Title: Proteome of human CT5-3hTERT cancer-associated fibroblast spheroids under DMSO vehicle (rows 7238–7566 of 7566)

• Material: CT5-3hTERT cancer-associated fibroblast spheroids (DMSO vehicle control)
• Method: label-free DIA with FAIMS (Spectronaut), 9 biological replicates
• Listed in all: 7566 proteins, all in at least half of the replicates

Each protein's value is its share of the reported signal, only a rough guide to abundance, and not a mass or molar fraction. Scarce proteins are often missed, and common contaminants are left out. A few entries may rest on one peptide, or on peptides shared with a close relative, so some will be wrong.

• Zinc finger FYVE domain-containing protein 9 (ZFYVE9); 1.2 ppm
• Sentrin-specific protease 8 (SENP8); 1.2 ppm
• Serine/threonine-protein kinase LMTK2 (LMTK2); 1.2 ppm
• Protein Hook homolog 2 (HOOK2); 1.2 ppm
• E3 SUMO-protein ligase PIAS1 (PIAS1); 1.2 ppm
• tRNA pseudouridine synthase Pus10 (PUS10); 1.2 ppm
• Transcription factor MafK (MAFK); 1.2 ppm
• Selenocysteine insertion sequence-binding protein 2-like (SECISBP2L); 1.2 ppm
• Involucrin (IVL); 1.2 ppm
• V-type immunoglobulin domain-containing suppressor of T-cell activation (VSIR); 1.2 ppm
• Kelch-like protein 25 (KLHL25); 1.2 ppm
• Myc proto-oncogene protein (MYC); 1.2 ppm
• Metal cation symporter ZIP8 (SLC39A8); 1.2 ppm
• Leptin receptor gene-related protein (LEPROT); 1.2 ppm
• Phosphatidylinositide phosphatase SAC2 (INPP5F); 1.2 ppm
• Type II inositol 1,4,5-trisphosphate 5-phosphatase (INPP5B); 1.2 ppm
• EF-hand calcium-binding domain-containing protein 7 (EFCAB7); 1.2 ppm
• F-box/LRR-repeat protein 15 (FBXL15); 1.2 ppm
• tRNA-uridine aminocarboxypropyltransferase 2 (DTWD2); 1.2 ppm
• Alpha-ketoglutarate-dependent dioxygenase alkB homolog 7, mitochondrial (ALKBH7); 1.2 ppm
• NF-kappa-B inhibitor-interacting Ras-like protein 1 (NKIRAS1); 1.2 ppm
• TLC domain-containing protein 1 (TLCD1); 1.2 ppm
• Amyloid protein-binding protein 2 (APPBP2); 1.2 ppm
• Puratrophin-1 (PLEKHG4); 1.2 ppm
• 2-oxoglutarate and iron-dependent oxygenase domain-containing protein 2 (OGFOD2); 1.2 ppm
• Semaphorin-4C (SEMA4C); 1.2 ppm
• Pleckstrin homology domain-containing family B member 2 (PLEKHB2); 1.2 ppm
• Cytochrome c oxidase assembly protein COX14 (COX14); 1.2 ppm
• KAT8 regulatory NSL complex subunit 2 (KANSL2); 1.2 ppm
• Caspase recruitment domain-containing protein 6 (CARD6); 1.2 ppm
• Transmembrane protein 128 (TMEM128); 1.2 ppm
• AP-4 complex accessory subunit RUSC2 (RUSC2); 1.2 ppm
• Transmembrane protein 143 (TMEM143); 1.2 ppm
• Carboxy-terminal domain RNA polymerase II polypeptide A small phosphatase 2 (CTDSP2); 1.2 ppm
• Retinoic acid receptor RXR-alpha (RXRA); 1.2 ppm
• Nuclear exosome regulator NRDE2 (NRDE2); 1.2 ppm
• Aftiphilin (AFTPH); 1.2 ppm
• Protein SERAC1 (SERAC1); 1.2 ppm
• Microtubule-associated serine/threonine-protein kinase 2 (MAST2); 1.2 ppm
• Transcription factor E2F3 (E2F3); 1.1 ppm
• Disheveled-associated activator of morphogenesis 1 (DAAM1); 1.1 ppm
• Zinc finger protein 768 (ZNF768); 1.1 ppm
• RWD domain-containing protein 2B (RWDD2B); 1.1 ppm
• Beta-sarcoglycan (SGCB); 1.1 ppm
• Cytosolic carboxypeptidase 1 (AGTPBP1); 1.1 ppm
• Bromodomain adjacent to zinc finger domain protein 2B (BAZ2B); 1.1 ppm
• Abscission/NoCut checkpoint regulator (ZFYVE19); 1.1 ppm
• Phosphatidylinositol N-acetylglucosaminyltransferase subunit Q (PIGQ); 1.1 ppm
• Protein S100-P (S100P); 1.1 ppm
• Lipoyl amidotransferase LIPT1, mitochondrial (LIPT1); 1.1 ppm
• Nephrocystin-4 (NPHP4); 1.1 ppm
• Mitogen-activated protein kinase 12 (MAPK12); 1.1 ppm
• Transmembrane protein 9B (TMEM9B); 1.1 ppm
• Putative E3 ubiquitin-protein ligase UNKL (UNKL); 1.1 ppm
• Zinc finger protein 385A (ZNF385A); 1.1 ppm
• Protein orai-3 (ORAI3); 1.1 ppm
• Pleckstrin homology domain-containing family G member 3 (PLEKHG3); 1.1 ppm
• Syntaxin-binding protein 2 (STXBP2); 1.1 ppm
• Uncharacterized protein ZSWIM9 (ZSWIM9); 1.1 ppm
• Male-specific lethal 1 homolog (MSL1); 1.1 ppm
• Mediator of RNA polymerase II transcription subunit 13 (MED13); 1.1 ppm
• Coiled-coil domain-containing protein 102B (CCDC102B); 1.1 ppm
• DNA endonuclease RBBP8 (RBBP8); 1.1 ppm
• Protocadherin beta-9 (PCDHB9); 1.1 ppm
• Platelet endothelial cell adhesion molecule (PECAM1); 1.1 ppm
• GA-binding protein subunit beta-1 (GABPB1); 1.1 ppm
• Max-like protein X (MLX); 1.1 ppm
• GPI alpha-1,2-mannosyltransferase 3 (PIGB); 1.1 ppm
• Paired mesoderm homeobox protein 1 (PRRX1); 1.1 ppm
• Serine/threonine-protein kinase BRSK1 (BRSK1); 1.1 ppm
• Mitochondrial intermembrane space import and assembly protein 40 (CHCHD4); 1.1 ppm
• Gamma-tubulin complex component 5 (TUBGCP5); 1.1 ppm
• Interferon-induced GTP-binding protein Mx1 (MX1); 1.1 ppm
• Lysine-specific demethylase 3A (KDM3A); 1.1 ppm
• Glutamine and serine-rich protein 1 (QSER1); 1.1 ppm
• Glycoprotein integral membrane protein 1 (GINM1); 1.1 ppm
• CMP-N-acetylneuraminate-beta-galactosamide-alpha-2,3-sialyltransferase 2 (ST3GAL2); 1.1 ppm
• Ubiquinone biosynthesis O-methyltransferase, mitochondrial (COQ3); 1.1 ppm
• CXXC-type zinc finger protein 5 (CXXC5); 1.1 ppm
• Jouberin (AHI1); 1.1 ppm
• Signal-induced proliferation-associated 1-like protein 3 (SIPA1L3); 1.1 ppm
• Transcription factor Dp-2 (TFDP2); 1.1 ppm
• Spindle and centriole-associated protein 1 (SPICE1); 1.1 ppm
• Antigen-presenting glycoprotein CD1d (CD1D); 1.1 ppm
• BEN domain-containing protein 3 (BEND3); 1.1 ppm
• Major facilitator superfamily domain-containing protein 9 (MFSD9); 1.1 ppm
• High mobility group nucleosome-binding domain-containing protein 5 (HMGN5); 1.1 ppm
• Transcription factor MafG (MAFG); 1.1 ppm
• Probable RNA-binding protein 23 (RBM23); 1.1 ppm
• Kinesin-like protein KIF11 (KIF11); 1.1 ppm
• TNF receptor-associated factor 5 (TRAF5); 1.1 ppm
• Ribosomal protein S6 kinase delta-1 (RPS6KC1); 1.1 ppm
• Ras-related GTP-binding protein A (RRAGA); 1.1 ppm
• GRB2-associated-binding protein 2 (GAB2); 1.1 ppm
• Testis-specific Y-encoded-like protein 2 (TSPYL2); 1.1 ppm
• Dual specificity protein phosphatase 14 (DUSP14); 1.1 ppm
• Bone morphogenetic protein 6 (BMP6); 1.1 ppm
• Neurobeachin (NBEA); 1.1 ppm
• MOB kinase activator 3C (MOB3C); 1.1 ppm
• Ammonium transporter Rh type C (RHCG); 1.1 ppm
• Dual specificity protein kinase TTK (TTK); 1.1 ppm
• Polycomb protein SCMH1 (SCMH1); 1.1 ppm
• Protein AF-17 (MLLT6); 1.1 ppm
• Protein PTHB1 (BBS9); 1.1 ppm
• POTE ankyrin domain family member I (POTEI); 1.1 ppm
• tRNA (uracil-5-)-methyltransferase homolog B (TRMT2B); 1.1 ppm
• tRNA dimethylallyltransferase (TRIT1); 1.1 ppm
• Lysine-specific demethylase 4B (KDM4B); 1.1 ppm
• Three-prime repair exonuclease 1 (TREX1); 1.1 ppm
• T-cell activation inhibitor, mitochondrial (TCAIM); 1.1 ppm
• Ankyrin repeat domain-containing protein 16 (ANKRD16); 1.1 ppm
• tRNA wybutosine-synthesizing protein 5 (TYW5); 1.1 ppm
• Bifunctional 3'-5' exonuclease/ATP-dependent helicase WRN (WRN); 1.1 ppm
• Myosin-1 (MYH1); 1.1 ppm
• Testis-specific Y-encoded-like protein 5 (TSPYL5); 1.1 ppm
• Tumor necrosis factor receptor superfamily member 10D (TNFRSF10D); 1.1 ppm
• Zinc finger protein 362 (ZNF362); 1.1 ppm
• RCC1 and BTB domain-containing protein 2 (RCBTB2); 1.1 ppm
• S phase cyclin A-associated protein in the endoplasmic reticulum (SCAPER); 1.1 ppm
• Pecanex-like protein 1 (PCNX1); 1 ppm
• Regulator of G-protein signaling 18 (RGS18); 1 ppm
• Mitochondrial import receptor subunit TOM22 homolog (TOMM22); 1 ppm
• Zinc fingers and homeoboxes protein 1 (ZHX1); 1 ppm
• tRNA methyltransferase 10 homolog A (TRMT10A); 1 ppm
• Ribonuclease 4 (RNASE4); 1 ppm
• Serine protease FAM111A (FAM111A); 1 ppm
• Coiled-coil domain-containing protein 174 (CCDC174); 1 ppm
• E3 SUMO-protein ligase PIAS2 (PIAS2/PIAS3); 1 ppm
• Protein CBFA2T2 (CBFA2T2); 1 ppm
• Ras-related protein Rab-36 (RAB36); 1 ppm
• Transcriptional and immune response regulator (TCIM); 1 ppm
• PWWP domain-containing protein 2A (PWWP2A); 1 ppm
• RE1-silencing transcription factor (REST); 1 ppm
• Rab-like protein 2A (RABL2A/RABL2B); 1 ppm
• Inhibitor of growth protein 1 (ING1); 1 ppm
• Intraflagellar transport protein 57 homolog (IFT57); 1 ppm
• F-box only protein 6 (FBXO6); 1 ppm
• Nuclear protein AMMECR1 (AMMECR1); 1 ppm
• N-acetylneuraminate (7)9-O-acetyltransferase (CASD1); 1 ppm
• DDB1- and CUL4-associated factor 11 (DCAF11); 1 ppm
• G patch domain-containing protein 2 (GPATCH2); 1 ppm
• Transcription factor AP-2-alpha (TFAP2A/TFAP2E/TFAP2B); 1 ppm
• Protein MTSS 1 (MTSS1); 1 ppm
• Circadian locomoter output cycles protein kaput (CLOCK); 1 ppm
• Gap junction gamma-1 protein (GJC1); 1 ppm
• Voltage-dependent calcium channel beta subunit-associated regulatory protein (CBARP); 1 ppm
• Opioid growth factor receptor-like protein 1 (OGFRL1); 1 ppm
• Syntaxin-11 (STX11); 1 ppm
• Centrosome-associated protein CEP250 (CEP250); 1 ppm
• Uncharacterized protein C1orf21 (C1orf21); 1 ppm
• Gremlin-2 (GREM2); 1 ppm
• N6-Methyl-AMP deaminase (MAPDA); 1 ppm
• Protein O-mannosyl-transferase TMEM260 (TMEM260); 1 ppm
• Ankyrin repeat domain-containing protein 50 (ANKRD50); 1 ppm
• Zinc finger protein 121 (ZNF121); 1 ppm
• TBC1 domain family member 2A (TBC1D2); 1 ppm
• Zinc finger protein OZF (ZNF146); 1 ppm
• Receptor-transporting protein 4 (RTP4); 1 ppm
• Ankyrin repeat and BTB/POZ domain-containing protein 1 (ABTB1); 1 ppm
• Glycerate kinase (GLYCTK); 1 ppm
• B-cell CLL/lymphoma 7 protein family member C (BCL7C); 1 ppm
• Serine/threonine-protein kinase 17B (STK17B); 0.99 ppm
• Zinc finger protein 331 (ZNF331); 0.99 ppm
• F-box/WD repeat-containing protein 9 (FBXW9); 0.99 ppm
• Myotubularin-related protein 10 (MTMR10); 0.99 ppm
• RPA-interacting protein (RPAIN); 0.99 ppm
• WD repeat-containing protein 89 (WDR89); 0.99 ppm
• Myoneurin (MYNN); 0.98 ppm
• Anoctamin-8 (ANO8); 0.98 ppm
• Phosphatidylcholine transfer protein (PCTP); 0.98 ppm
• Forkhead box protein J2 (FOXJ2); 0.98 ppm
• ATP-binding cassette sub-family A member 2 (ABCA2); 0.97 ppm
• Peptidyl-prolyl cis-trans isomerase A-like 4A (PPIAL4A); 0.97 ppm
• Histone-lysine N-methyltransferase 2B (KMT2B); 0.97 ppm
• Indoleamine 2,3-dioxygenase 1 (IDO1); 0.97 ppm
• Carbonic anhydrase 2 (CA2); 0.97 ppm
• HMG domain-containing protein 4 (HMGXB4); 0.97 ppm
• Bifunctional heparan sulfate N-deacetylase/N-sulfotransferase 1 (NDST1); 0.97 ppm
• C-X-C chemokine receptor type 4 (CXCR4); 0.97 ppm
• Serine/threonine-protein kinase/endoribonuclease IRE1 (ERN1); 0.96 ppm
• Run domain Beclin-1-interacting and cysteine-rich domain-containing protein (RUBCN); 0.96 ppm
• PABIR family member 2 (PABIR2); 0.96 ppm
• ER lumen protein-retaining receptor 1 (KDELR1); 0.96 ppm
• Lysine-specific demethylase 6A (KDM6A); 0.96 ppm
• RCC1 and BTB domain-containing protein 1 (RCBTB1); 0.96 ppm
• Serine/arginine-rich splicing factor 8 (SRSF8); 0.96 ppm
• Solute carrier family 35 member F6 (SLC35F6); 0.96 ppm
• Voltage-gated hydrogen channel 1 (HVCN1); 0.96 ppm
• Malignant fibrous histiocytoma-amplified sequence 1 (MFHAS1); 0.96 ppm
• PRKCA-binding protein (PICK1); 0.96 ppm
• SNF-related serine/threonine-protein kinase (SNRK); 0.95 ppm
• Carbohydrate sulfotransferase 2 (CHST2); 0.95 ppm
• Protein Tob2 (TOB2); 0.95 ppm
• Leukemia inhibitory factor (LIF); 0.95 ppm
• Tetratricopeptide repeat protein 8 (TTC8); 0.95 ppm
• Transcription elongation factor A protein 2 (TCEA2); 0.95 ppm
• Arylacetamide deacetylase (AADAC); 0.95 ppm
• Protocadherin beta-13 (PCDHB13); 0.95 ppm
• Short-chain dehydrogenase/reductase family 9C member 7 (SDR9C7); 0.95 ppm
• Zinc finger CCHC domain-containing protein 7 (ZCCHC7); 0.94 ppm
• Mitochondrial fission process protein 1 (MTFP1); 0.94 ppm
• RNA polymerase II elongation factor ELL2 (ELL2); 0.94 ppm
• Friend leukemia integration 1 transcription factor (FLI1); 0.94 ppm
• Protein FAM193A (FAM193A); 0.93 ppm
• Transcription factor SOX-4 (SOX4); 0.93 ppm
• WASP homolog-associated protein with actin, membranes and microtubules (WHAMM); 0.93 ppm
• Phospholipid-transporting ATPase ABCA3 (ABCA3); 0.93 ppm
• GON-4-like protein (GON4L/YY1AP1); 0.93 ppm
• Lipoyl synthase, mitochondrial (LIAS); 0.93 ppm
• Adipogenesis regulatory factor (ADIRF); 0.93 ppm
• Glutathione S-transferase A4 (GSTA4); 0.93 ppm
• Polycomb group protein ASXL1 (ASXL1); 0.93 ppm
• Zinc finger protein 691 (ZNF691); 0.93 ppm
• Vacuolar ATPase assembly protein VMA22 (VMA22); 0.92 ppm
• Tyrosine-protein kinase RYK (RYK); 0.92 ppm
• Ras association domain-containing protein 4 (RASSF4); 0.92 ppm
• Prostaglandin E2 receptor EP2 subtype (PTGER2); 0.92 ppm
• Zinc finger protein 37 homolog (ZFP37); 0.92 ppm
• 14-3-3 protein sigma (SFN); 0.92 ppm
• Tectonic-3 (TCTN3); 0.92 ppm
• Cytoplasmic dynein 2 light intermediate chain 1 (DYNC2LI1); 0.92 ppm
• Homocysteine-responsive endoplasmic reticulum-resident ubiquitin-like domain member 1 protein (HERPUD1); 0.92 ppm
• Myocyte-specific enhancer factor 2A (MEF2A); 0.92 ppm
• Katanin-interacting protein (KATNIP); 0.92 ppm
• Poly [ADP-ribose] polymerase tankyrase-1 (TNKS); 0.92 ppm
• RING finger and CHY zinc finger domain-containing protein 1 (RCHY1); 0.91 ppm
• Zinc finger protein 616 (ZNF616); 0.91 ppm
• Coiled-coil domain-containing protein 28A (CCDC28A); 0.91 ppm
• Zinc finger protein 414 (ZNF414); 0.91 ppm
• Podocan (PODN); 0.91 ppm
• Histone RNA hairpin-binding protein (SLBP); 0.91 ppm
• Protein phosphatase EYA3 (EYA3); 0.9 ppm
• A-kinase anchor protein 7 isoform gamma (AKAP7); 0.9 ppm
• Xaa-Pro aminopeptidase 2 (XPNPEP2); 0.9 ppm
• Major histocompatibility complex class I-related protein 1 (MR1); 0.9 ppm
• E3 ubiquitin-protein ligase PDZRN3 (PDZRN3); 0.9 ppm
• Transcription termination factor 1 (TTF1); 0.9 ppm
• Cytochrome c oxidase assembly protein COX11, mitochondrial (COX11); 0.9 ppm
• Cationic amino acid transporter 2 (SLC7A2); 0.9 ppm
• Homeobox protein Hox-B7 (HOXB7/HOXB6); 0.9 ppm
• Transcriptional adapter 2-beta (TADA2B); 0.89 ppm
• Zinc finger protein 62 homolog (ZFP62); 0.89 ppm
• Ral GTPase-activating protein subunit alpha-2 (RALGAPA2); 0.89 ppm
• Mitochondrial protein C2orf69 (C2orf69); 0.89 ppm
• TOM1-like protein 1 (TOM1L1); 0.89 ppm
• Uncharacterized protein NKAPD1 (NKAPD1); 0.89 ppm
• VWFA and cache domain-containing protein 1 (CACHD1); 0.89 ppm
• G patch domain and ankyrin repeat-containing protein 1 (GPANK1); 0.89 ppm
• Integrin beta-8 (ITGB8); 0.89 ppm
• Ubiquitin carboxyl-terminal hydrolase 31 (USP31); 0.89 ppm
• Laforin (EPM2A); 0.89 ppm
• Nuclear body protein SP140-like protein (SP140L); 0.88 ppm
• Kelch-like protein 5 (KLHL5); 0.88 ppm
• Glucoside xylosyltransferase 1 (GXYLT1); 0.88 ppm
• Angiotensin-converting enzyme (ACE); 0.88 ppm
• Zinc finger protein 3 (ZNF3); 0.88 ppm
• Plastin-1 (PLS1); 0.87 ppm
• Zinc finger protein 324A (ZNF324); 0.87 ppm
• Asparagine synthetase domain-containing protein 1 (ASNSD1); 0.87 ppm
• Mitogen-activated protein kinase kinase kinase 3 (MAP3K3); 0.87 ppm
• Ras GTPase-activating protein 4B (RASA4B/RASA4); 0.87 ppm
• Son of sevenless homolog 2 (SOS2); 0.86 ppm
• Rho GTPase-activating protein SYDE2 (SYDE2); 0.86 ppm
• Actin-related protein 3B (ACTR3B); 0.86 ppm
• Mitogen-activated protein kinase kinase kinase kinase 2 (MAP4K2); 0.86 ppm
• Zinc finger protein SNAI2 (SNAI2); 0.85 ppm
• Zinc finger CCHC domain-containing protein 10 (ZCCHC10); 0.85 ppm
• Myosin regulatory light chain 11 (MYL11); 0.85 ppm
• Serine/threonine-protein kinase PLK3 (PLK3); 0.85 ppm
• Neugrin (NGRN); 0.85 ppm
• Transmembrane protein 158 (TMEM158); 0.85 ppm
• U2 small nuclear ribonucleoprotein auxiliary factor 35 kDa subunit-related protein 1 (ZRSR2P1/ZRSR2); 0.85 ppm
• Zinc finger CCHC-type and RNA-binding motif-containing protein 1 (ZCRB1); 0.85 ppm
• Uncharacterized protein C15orf39 (C15orf39); 0.85 ppm
• Protein cramped-like (CRAMP1); 0.85 ppm
• WD repeat-containing protein 25 (WDR25); 0.84 ppm
• Zinc finger and BTB domain-containing protein 11 (ZBTB11); 0.84 ppm
• Centrosomal protein of 192 kDa (CEP192); 0.84 ppm
• Poly(A) RNA polymerase GLD2 (TENT2); 0.84 ppm
• GPI-N-acetylgalactosamine transferase PGAP4 (PGAP4); 0.84 ppm
• Leucine-rich repeat-containing protein 45 (LRRC45); 0.84 ppm
• Differentially expressed in FDCP 8 homolog (DEF8); 0.84 ppm
• Zinc finger protein GLIS3 (GLIS3); 0.83 ppm
• PWWP domain-containing DNA repair factor 3A (PWWP3A); 0.83 ppm
• Coiled-coil domain-containing protein 97 (CCDC97); 0.83 ppm
• BTB/POZ domain-containing protein 8 (BTBD8); 0.83 ppm
• Guanosine-3',5'-bis(diphosphate) 3'-pyrophosphohydrolase MESH1 (HDDC3); 0.83 ppm
• Centromere protein T (CENPT); 0.83 ppm
• EvC complex member EVC (EVC); 0.82 ppm
• Cystatin-M (CST6); 0.82 ppm
• Ubinuclein-2 (UBN2); 0.82 ppm
• ETS domain-containing protein Elk-1 (ELK1); 0.82 ppm
• Ankyrin repeat and SOCS box protein 7 (ASB7); 0.82 ppm
• Spondin-1 (SPON1); 0.82 ppm
• DNA excision repair protein ERCC-8 (ERCC8); 0.81 ppm
• F-box only protein 31 (FBXO31); 0.81 ppm
• Integrin beta-1-binding protein 1 (ITGB1BP1); 0.81 ppm
• Ectoderm-neural cortex protein 1 (ENC1); 0.8 ppm
• Nebulin (NEB); 0.8 ppm
• Zinc finger protein 543 (ZNF543); 0.8 ppm
• Cyclin-dependent kinase 2-interacting protein (CINP); 0.79 ppm
• DNA polymerase alpha catalytic subunit (POLA1); 0.79 ppm
• Splicing factor 3B subunit 5 (SF3B5); 0.79 ppm
• 3',5'-cyclic-AMP phosphodiesterase 4A (PDE4A); 0.78 ppm
• Inhibitor of growth protein 5 (ING5); 0.78 ppm
• Homeobox protein PKNOX1 (PKNOX1); 0.78 ppm
• Biogenesis of lysosome-related organelles complex 1 subunit 5 (BLOC1S5); 0.77 ppm
• Transcription factor AP-4 (TFAP4); 0.76 ppm
• ADP-ribosylation factor-like protein 13B (ARL13B); 0.76 ppm
• Transcription factor 4 (TCF4); 0.74 ppm
• Galectin-related protein (LGALSL); 0.74 ppm
• 5'-AMP-activated protein kinase subunit gamma-2 (PRKAG2); 0.73 ppm
• Protein lifeguard 2 (FAIM2); 0.73 ppm
• Dynein axonemal assembly factor 9 (DNAAF9); 0.72 ppm
• E3 ubiquitin-protein ligase TRIM8 (TRIM8); 0.72 ppm
• Kinesin-like protein KIF14 (KIF14); 0.71 ppm
• Cyclic AMP-dependent transcription factor ATF-2 (ATF2); 0.71 ppm
• Epoxide hydrolase 4 (EPHX4); 0.7 ppm
• Interleukin-1 receptor type 1 (IL1R1); 0.7 ppm
• Oxidative stress-induced growth inhibitor 2 (OSGIN2); 0.7 ppm
• Phosphatidylcholine translocator ABCB4 (ABCB4); 0.69 ppm
• Transmembrane protein 248 (TMEM248); 0.67 ppm
• Swi5-dependent recombination DNA repair protein 1 homolog (SFR1); 0.66 ppm
• Nuclear factor interleukin-3-regulated protein (NFIL3); 0.64 ppm
• 3',5'-cyclic-AMP phosphodiesterase 4D (PDE4D); 0.6 ppm
• Protein FAM118A (FAM118A); 0.6 ppm
• Zinc finger protein 8 (ZNF8); 0.58 ppm
• Prolargin (PRELP); 0.56 ppm
• Sodium channel and clathrin linker 1 (SCLT1); 0.52 ppm